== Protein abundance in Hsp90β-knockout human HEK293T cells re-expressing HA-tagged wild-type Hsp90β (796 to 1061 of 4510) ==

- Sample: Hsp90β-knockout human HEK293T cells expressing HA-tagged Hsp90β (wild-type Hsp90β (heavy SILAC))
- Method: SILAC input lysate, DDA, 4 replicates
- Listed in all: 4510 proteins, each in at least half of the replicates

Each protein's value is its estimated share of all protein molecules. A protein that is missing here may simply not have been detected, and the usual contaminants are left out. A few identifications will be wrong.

- Prefoldin subunit 4 (PFDN4) [0.02%]
- Stromal cell-derived factor 2-like protein 1 (SDF2L1) [0.02%]
- ATPase GET3 (GET3) [0.02%]
- Heterogeneous nuclear ribonucleoprotein A3 (HNRNPA3) [0.02%]
- Proteasome subunit alpha type-4 (PSMA4) [0.02%]
- Glutaredoxin-related protein 5, mitochondrial (GLRX5) [0.02%]
- Ferritin heavy chain (FTH1) [0.02%]
- Tubulin beta-4A chain (TUBB4A) [0.02%]
- Alcohol dehydrogenase class-3 (ADH5) [0.02%]
- Src substrate cortactin (CTTN) [0.02%]
- Oxaloacetate tautomerase FAHD1, mitochondrial (FAHD1) [0.02%]
- DnaJ homolog subfamily C member 8 (DNAJC8) [0.02%]
- Proteasome subunit beta type-3 (PSMB3) [0.02%]
- Glutamine synthetase (GLUL) [0.02%]
- KH domain-containing, RNA-binding, signal transduction-associated protein 1 (KHDRBS1) [0.02%]
- Protein lin-7 homolog C (LIN7C) [0.02%]
- Inorganic pyrophosphatase 2, mitochondrial (PPA2) [0.02%]
- Talin-1 (TLN1) [0.02%]
- Large ribosomal subunit protein mL50 (MRPL50) [0.02%]
- Small nuclear ribonucleoprotein E (SNRPE) [0.02%]
- Endoribonuclease LACTB2 (LACTB2) [0.02%]
- Ubiquitin-associated protein 2-like (UBAP2L) [0.02%]
- Zyxin (ZYX) [0.02%]
- Ubiquitin carboxyl-terminal hydrolase 5 (USP5) [0.02%]
- Hypoxia up-regulated protein 1 (HYOU1) [0.02%]
- Coactosin-like protein (COTL1) [0.02%]
- Ubiquitin carboxyl-terminal hydrolase isozyme L5 (UCHL5) [0.02%]
- Large proline-rich protein BAG6 (BAG6) [0.02%]
- Dual specificity mitogen-activated protein kinase kinase 1 (MAP2K1) [0.02%]
- ATP synthase F(0) complex subunit g, mitochondrial (ATP5MG) [0.02%]
- ADP-ribosylation factor-like protein 8B (ARL8B) [0.02%]
- Alpha-actinin-1 (ACTN1) [0.02%]
- Protein YIPF5 (YIPF5) [0.02%]
- Aflatoxin B1 aldehyde reductase member 2 (AKR7A2) [0.02%]
- U6 snRNA-associated Sm-like protein LSm1 (LSM1) [0.02%]
- Histidine--tRNA ligase, cytoplasmic (HARS1) [0.02%]
- DNA fragmentation factor subunit alpha (DFFA) [0.019%]
- Phenylalanine--tRNA ligase beta subunit (FARSB) [0.019%]
- Endothelial differentiation-related factor 1 (EDF1) [0.019%]
- Synaptic vesicle membrane protein VAT-1 homolog (VAT1) [0.019%]
- Cytochrome c oxidase assembly factor 3 homolog, mitochondrial (COA3) [0.019%]
- Endophilin-A2 (SH3GL1) [0.019%]
- Lysosomal acid glucosylceramidase (GBA1) [0.019%]
- Amidophosphoribosyltransferase (PPAT) [0.019%]
- Acyl-protein thioesterase 1 (LYPLA1) [0.019%]
- 26S proteasome non-ATPase regulatory subunit 8 (PSMD8) [0.019%]
- Peptidyl-prolyl cis-trans isomerase D (PPID) [0.019%]
- ATP-dependent RNA helicase DDX1 (DDX1) [0.019%]
- Ras-related protein Ral-A (RALA) [0.019%]
- Phosphoglucomutase-1 (PGM1) [0.019%]
- Cytochrome b-c1 complex subunit Rieske, mitochondrial (UQCRFS1/UQCRFS1P1) [0.019%]
- Frataxin, mitochondrial (FXN) [0.019%]
- DAZ-associated protein 1 (DAZAP1) [0.019%]
- 3-ketoacyl-CoA thiolase, mitochondrial (ACAA2) [0.019%]
- Porphobilinogen deaminase (HMBS) [0.019%]
- DnaJ homolog subfamily C member 7 (DNAJC7) [0.019%]
- NADH dehydrogenase [ubiquinone] 1 alpha subcomplex subunit 1 (NDUFA1) [0.019%]
- Succinate--CoA ligase [ADP/GDP-forming] subunit alpha, mitochondrial (SUCLG1) [0.018%]
- Eukaryotic peptide chain release factor GTP-binding subunit ERF3A (GSPT1) [0.018%]
- Endophilin-B1 (SH3GLB1) [0.018%]
- Microtubule-associated protein RP/EB family member 2 (MAPRE2) [0.018%]
- Cystathionine beta-synthase (CBS) [0.018%]
- U6 snRNA-associated Sm-like protein LSm6 (LSM6) [0.018%]
- Ataxin-10 (ATXN10) [0.018%]
- Splicing factor U2AF 65 kDa subunit (U2AF2) [0.018%]
- Dynein light chain Tctex-type 1 (DYNLT1) [0.018%]
- Acylglycerol kinase, mitochondrial (AGK) [0.018%]
- Xaa-Arg dipeptidase (PM20D2) [0.018%]
- MICOS complex subunit MIC60 (IMMT) [0.018%]
- General vesicular transport factor p115 (USO1) [0.018%]
- Lon protease homolog, mitochondrial (LONP1) [0.018%]
- Splicing factor U2AF 35 kDa subunit (U2AF1) [0.018%]
- Haloacid dehalogenase-like hydrolase domain-containing 5 (HDHD5) [0.018%]
- Charged multivesicular body protein 4b (CHMP4B) [0.018%]
- Dual specificity protein phosphatase 3 (DUSP3) [0.018%]
- Translocon-associated protein subunit alpha (SSR1) [0.018%]
- Cofilin-2 (CFL2) [0.018%]
- Transmembrane emp24 domain-containing protein 2 (TMED2) [0.018%]
- Profilin-2 (PFN2) [0.018%]
- CTP synthase 1 (CTPS1) [0.018%]
- SUMO-activating enzyme subunit 1 (SAE1) [0.018%]
- ATP synthase F(0) complex subunit e, mitochondrial (ATP5ME) [0.018%]
- Protein enabled homolog (ENAH) [0.018%]
- 26S proteasome non-ATPase regulatory subunit 14 (PSMD14) [0.018%]
- Isoleucine--tRNA ligase, mitochondrial (IARS2) [0.018%]
- Translocon-associated protein subunit beta (SSR2) [0.018%]
- V-type proton ATPase subunit E 1 (ATP6V1E1) [0.018%]
- Moesin (MSN) [0.018%]
- Hydroxymethylglutaryl-CoA synthase, cytoplasmic (HMGCS1) [0.018%]
- NudC domain-containing protein 2 (NUDCD2) [0.018%]
- Heme oxygenase 2 (HMOX2) [0.018%]
- Splicing factor 1 (SF1) [0.018%]
- Calpain small subunit 1 (CAPNS1) [0.017%]
- Caprin-1 (CAPRIN1) [0.017%]
- 5'-nucleotidase domain-containing protein 1 (NT5DC1) [0.017%]
- Sorting nexin-12 (SNX12) [0.017%]
- THO complex subunit 3 (THOC3) [0.017%]
- Mitochondrial import inner membrane translocase subunit TIM44 (TIMM44) [0.017%]
- Alpha-aminoadipic semialdehyde dehydrogenase (ALDH7A1) [0.017%]
- ADP-ribosylation factor 5 (ARF5) [0.017%]
- Very-long-chain 3-oxoacyl-CoA reductase (HSD17B12) [0.017%]
- Complex III assembly factor LYRM7 (LYRM7) [0.017%]
- Cytochrome c oxidase copper chaperone (COX17) [0.017%]
- Protein PBDC1 (PBDC1) [0.017%]
- Clathrin interactor 1 (CLINT1) [0.017%]
- EF-hand domain-containing protein D2 (EFHD2) [0.017%]
- DnaJ homolog subfamily B member 1 (DNAJB1) [0.017%]
- S-methyl-5'-thioadenosine phosphorylase (MTAP) [0.017%]
- Copine-3 (CPNE3) [0.017%]
- Spermine synthase (SMS) [0.017%]
- Tumor protein D52 (H0YC42) [0.017%]
- COP9 signalosome complex subunit 4 (COPS4) [0.017%]
- Probable ATP-dependent RNA helicase DDX17 (DDX17) [0.017%]
- Small nuclear ribonucleoprotein Sm D1 (SNRPD1) [0.017%]
- RNA-binding protein RO60 (RO60) [0.017%]
- Splicing factor 3B subunit 2 (SF3B2) [0.017%]
- NADH dehydrogenase [ubiquinone] 1 alpha subcomplex subunit 13 (NDUFA13) [0.017%]
- Cytoplasmic dynein 1 heavy chain 1 (DYNC1H1) [0.017%]
- Eukaryotic translation initiation factor 2 subunit 1 (EIF2S1) [0.017%]
- CD59 glycoprotein (CD59) [0.017%]
- Very-long-chain enoyl-CoA reductase (TECR) [0.017%]
- 26S proteasome non-ATPase regulatory subunit 12 (PSMD12) [0.016%]
- Glutathione S-transferase kappa 1 (GSTK1) [0.016%]
- Mitochondrial 2-oxoglutarate/malate carrier protein (SLC25A11) [0.016%]
- Protein kinase C and casein kinase substrate in neurons protein 2 (PACSIN2) [0.016%]
- Methylosome protein WDR77 (WDR77) [0.016%]
- Vacuolar protein sorting-associated protein VTA1 homolog (VTA1) [0.016%]
- Coatomer subunit beta' (COPB2) [0.016%]
- Ras GTPase-activating protein-binding protein 2 (G3BP2) [0.016%]
- RNA cytosine C(5)-methyltransferase NSUN2 (NSUN2) [0.016%]
- cAMP-dependent protein kinase type II-alpha regulatory subunit (PRKAR2A) [0.016%]
- Thiosulfate sulfurtransferase (TST) [0.016%]
- Cyclin-dependent kinase 4 (CDK4) [0.016%]
- PAT complex subunit CCDC47 (CCDC47) [0.016%]
- NADH dehydrogenase [ubiquinone] iron-sulfur protein 3, mitochondrial (NDUFS3) [0.016%]
- Enoyl-CoA delta isomerase 2 (ECI2) [0.016%]
- tRNA methyltransferase 10 homolog C (TRMT10C) [0.016%]
- NADH dehydrogenase [ubiquinone] 1 alpha subcomplex subunit 3 (NDUFA3) [0.016%]
- U6 snRNA-associated Sm-like protein LSm4 (LSM4) [0.016%]
- Transportin-1 (TNPO1) [0.016%]
- Heme oxygenase 1 (HMOX1) [0.016%]
- Sorting nexin-5 (SNX5) [0.016%]
- U2 small nuclear ribonucleoprotein B'' (SNRPB2) [0.016%]
- N(G),N(G)-dimethylarginine dimethylaminohydrolase 1 (DDAH1) [0.016%]
- Xaa-Pro dipeptidase (PEPD) [0.016%]
- Heme-binding protein 1 (HEBP1) [0.016%]
- Glucose-6-phosphate 1-dehydrogenase (G6PD) [0.016%]
- Guanine nucleotide-binding protein G(I)/G(S)/G(T) subunit beta-2 (GNB2) [0.016%]
- Pirin (PIR) [0.016%]
- Importin subunit alpha-3 (KPNA4) [0.016%]
- MYG1 exonuclease (MYG1) [0.016%]
- Tubulin gamma-1 chain (TUBG1/TUBG2) [0.016%]
- Pyridoxal phosphate homeostasis protein (PLPBP) [0.016%]
- Kinesin light chain 1 (KLC1) [0.016%]
- Sepiapterin reductase (SPR) [0.016%]
- Small ribosomal subunit protein mS34 (MRPS34) [0.016%]
- ATP-dependent RNA helicase A (DHX9) [0.016%]
- Cytoplasmic dynein 1 intermediate chain 2 (DYNC1I2) [0.016%]
- Glutamine--tRNA ligase (QARS1) [0.016%]
- Glia maturation factor beta (GMFB) [0.016%]
- Serpin B6 (SERPINB6) [0.016%]
- Glutathione S-transferase 3, mitochondrial (MGST3) [0.016%]
- Hydroxyacylglutathione hydrolase, mitochondrial (HAGH) [0.016%]
- Pyridoxal kinase (PDXK) [0.016%]
- Sterol-4-alpha-carboxylate 3-dehydrogenase, decarboxylating (NSDHL) [0.016%]
- Ubiquitin carboxyl-terminal hydrolase 14 (USP14) [0.016%]
- RNA-binding protein EWS (EWSR1) [0.016%]
- Cancer-related nucleoside-triphosphatase (NTPCR) [0.016%]
- Luc7-like protein (LUC7L2) [0.016%]
- Isocitrate dehydrogenase [NAD] subunit gamma, mitochondrial (IDH3G) [0.015%]
- KH domain-containing RNA-binding protein QKI (QKI) [0.015%]
- Ras-related protein Rab-21 (RAB21) [0.015%]
- PRA1 family protein 3 (ARL6IP5) [0.015%]
- Protein PRRC1 (PRRC1) [0.015%]
- Protein SGT1 homolog (SUGT1) [0.015%]
- COMM domain-containing protein 8 (COMMD8) [0.015%]
- Surfeit locus protein 4 (SURF4) [0.015%]
- EH domain-containing protein 1 (EHD1) [0.015%]
- Derlin-1 (DERL1) [0.015%]
- eIF5-mimic protein 2 (BZW1) [0.015%]
- COP9 signalosome complex subunit 3 (COPS3) [0.015%]
- ATP-dependent RNA helicase DHX15 (DHX15) [0.015%]
- Synaptojanin-2-binding protein (SYNJ2BP) [0.015%]
- 26S proteasome non-ATPase regulatory subunit 9 (PSMD9) [0.015%]
- Mini-chromosome maintenance complex-binding protein (MCMBP) [0.015%]
- Acyl-coenzyme A thioesterase 13 (ACOT13) [0.015%]
- Rab GDP dissociation inhibitor alpha (GDI1) [0.015%]
- Adenylosuccinate synthetase isozyme 2 (ADSS2) [0.015%]
- Enhancer of rudimentary homolog (ERH) [0.015%]
- Syntaxin-12 (STX12) [0.015%]
- Small ribosomal subunit protein mS23 (MRPS23) [0.015%]
- Importin-7 (IPO7) [0.015%]
- Band 4.1-like protein 2 (EPB41L2) [0.015%]
- 3-hydroxyisobutyrate dehydrogenase, mitochondrial (HIBADH) [0.015%]
- Holocytochrome c-type synthase (HCCS) [0.015%]
- RNA-binding protein 4 (RBM4/RBM4B) [0.015%]
- Glutathione S-transferase Mu 3 (GSTM3) [0.015%]
- Melanoma-associated antigen D2 (MAGED2) [0.015%]
- NADH dehydrogenase [ubiquinone] 1 beta subcomplex subunit 10 (NDUFB10) [0.015%]
- Protein CREG1 (CREG1) [0.015%]
- GLOD4 [0.015%]
- Ribulose-phosphate 3-epimerase (RPE) [0.015%]
- Phosphopentomutase (PGM2) [0.015%]
- Nucleolar RNA helicase 2 (DDX21) [0.015%]
- Gamma-glutamyl hydrolase (GGH) [0.015%]
- Enolase-phosphatase E1 (ENOPH1) [0.014%]
- Leucine-rich repeat-containing protein 47 (LRRC47) [0.014%]
- Programmed cell death protein 10 (PDCD10) [0.014%]
- Ubiquitin-like-conjugating enzyme ATG3 (ATG3) [0.014%]
- Eukaryotic translation initiation factor 3 subunit M (EIF3M) [0.014%]
- Calcineurin subunit B type 1 (PPP3R1) [0.014%]
- Small nuclear ribonucleoprotein F (SNRPF) [0.014%]
- Tumor protein D52 (TPD52) [0.014%]
- 2,4-dienoyl-CoA reductase [(3E)-enoyl-CoA-producing], mitochondrial (DECR1) [0.014%]
- Oxaloacetate tautomerase FAHD2A, mitochondrial (FAHD2A/FAHD2B) [0.014%]
- Splicing factor 3A subunit 2 (SF3A2) [0.014%]
- Ras-related protein Rab-9A (RAB9A) [0.014%]
- Vesicle-trafficking protein SEC22b (SEC22B) [0.014%]
- DNA replication complex GINS protein PSF3 (GINS3) [0.014%]
- ATP-dependent Clp protease proteolytic subunit, mitochondrial (CLPP) [0.014%]
- Hexokinase-1 (HK1) [0.014%]
- Eukaryotic peptide chain release factor subunit 1 (ETF1) [0.014%]
- Large ribosomal subunit protein eL30 (RPL30) [0.014%]
- MICOS complex subunit MIC26 (APOO) [0.014%]
- Arfaptin-1 (ARFIP1) [0.014%]
- DNA replication complex GINS protein PSF2 (GINS2) [0.014%]
- Pyridoxine-5'-phosphate oxidase (PNPO) [0.014%]
- Splicing factor 3A subunit 1 (SF3A1) [0.014%]
- Palmitoyl-protein thioesterase 1 (PPT1) [0.014%]
- Probable ATP-dependent RNA helicase DDX6 (DDX6) [0.014%]
- Sarcoplasmic/endoplasmic reticulum calcium ATPase 2 (ATP2A2) [0.014%]
- NADH dehydrogenase [ubiquinone] 1 alpha subcomplex assembly factor 4 (NDUFAF4) [0.014%]
- Glutaminase kidney isoform, mitochondrial (GLS) [0.014%]
- Serine/threonine-protein kinase 26 (STK26) [0.014%]
- Signal recognition particle subunit SRP54 (SRP54) [0.014%]
- Riboflavin kinase (RFK) [0.014%]
- Protein LZIC (LZIC) [0.014%]
- Small ribosomal subunit protein mS22 (MRPS22) [0.014%]
- Radixin (RDX) [0.014%]
- HLA class I histocompatibility antigen, A alpha chain (HLA-A) [0.014%]
- Adenosine kinase (ADK) [0.014%]
- Mitochondrial carrier homolog 2 (MTCH2) [0.014%]
- Coatomer subunit gamma-1 (COPG1) [0.014%]
- A-kinase anchor protein 12 (AKAP12) [0.014%]
- Dihydropyrimidinase-related protein 5 (DPYSL5) [0.014%]
- Craniofacial development protein 1 (CFDP1) [0.014%]
- COMM domain-containing protein 3 (COMMD3) [0.014%]
- Thimet oligopeptidase (THOP1) [0.014%]
- Golgi reassembly-stacking protein 2 (GORASP2) [0.014%]
- Splicing factor 3B subunit 1 (SF3B1) [0.014%]
- COP9 signalosome complex subunit 7a (COPS7A) [0.014%]
- Sec1 family domain-containing protein 1 (SCFD1) [0.014%]
- Methylthioribose-1-phosphate isomerase (MRI1) [0.014%]
- RuvB-like 2 (RUVBL2) [0.014%]
- Presequence protease, mitochondrial (PITRM1) [0.013%]
- Mitochondrial import receptor subunit TOM22 homolog (TOMM22) [0.013%]
- Thymidylate synthase (TYMS) [0.013%]
- Probable RNA-binding protein EIF1AD (EIF1AD) [0.013%]
- SUMO-activating enzyme subunit 2 (UBA2) [0.013%]
- Protein phosphatase methylesterase 1 (PPME1) [0.013%]
- Sterol carrier protein 2 (SCP2) [0.013%]
- Pre-rRNA-processing protein TSR2 homolog (TSR2) [0.013%]
- Transmembrane protein 256 (TMEM256) [0.013%]
- Valine--tRNA ligase (VARS1) [0.013%]
- Serine/threonine-protein phosphatase 2A 55 kDa regulatory subunit B alpha isoform (PPP2R2A) [0.013%]
- Cytoplasmic dynein 1 light intermediate chain 1 (DYNC1LI1) [0.013%]